## LLGL scribble cell polarity complex component 2 (Llgl2), Rattus norvegicus

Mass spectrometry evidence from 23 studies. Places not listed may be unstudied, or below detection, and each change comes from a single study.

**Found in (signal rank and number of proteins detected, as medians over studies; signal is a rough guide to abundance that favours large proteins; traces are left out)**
- lung; rank 1500 of 7600 (2 studies, 1200 to 1800)
- primitive heart tube; rank 1900 of 7100 (1 study)
- INS-1E cells; rank 2500 of 10000 (1 study)
- prostate; rank 1600 of 3900 (1 study)
- cardiomyocytes; rank 2100 of 5500 (1 study)
- kidney; rank 2600 of 7300 (3 studies, 2300 to 2700)
- liver; rank 1900 of 3700 (7 studies, 1400 to 2200)
- submandibular gland; rank 2200 of 4700 (1 study)
- glomerulus; rank 2600 of 6200 (1 study)
- heart primordium; rank 2900 of 7200 (1 study)
- kidney tubules; rank 3000 of 5900 (1 study)
- heart; rank 3200 of 6500 (2 studies, 2600 to 3800)
- INS-1 cells; rank 3000 of 5000 (1 study)
- right ventricle; rank 3100 of 5300 (1 study)
- PC12 cells; rank 2700 of 3900 (1 study)
- left ventricle; rank 3300 of 5400 (1 study)
- left atrium; rank 3500 of 5600 (1 study)
- cultured neuronal cells; rank 3900 of 6300 (1 study)
- right atrium; rank 3800 of 5700 (1 study)
- neurointermediate lobe of pituitary; rank 4600 of 7400 (2 studies, 4200 to 5000)

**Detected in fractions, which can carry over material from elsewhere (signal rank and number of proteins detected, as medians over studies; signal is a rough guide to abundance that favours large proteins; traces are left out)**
- INS-1E cells, membranes; rank 2000 of 9300 (1 study)
- INS-1E cells, nucleus; rank 2100 of 9300 (1 study)

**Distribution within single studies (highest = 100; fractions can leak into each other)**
- lung 100, kidney 58

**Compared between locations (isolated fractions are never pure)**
- lung vs kidney, in Rattus norvegicus: 1.6× higher (n=4)